# Glycine max LOC100817266 (Phosphotransferase) [I1MY29]

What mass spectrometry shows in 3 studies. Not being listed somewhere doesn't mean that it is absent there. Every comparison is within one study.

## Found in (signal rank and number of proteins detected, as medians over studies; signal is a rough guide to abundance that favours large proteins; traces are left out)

- root	#1300 of 5500 (1 study)
- seed	#2500 of 3500 (1 study)
- leaf	#4400 of 7200 (1 study)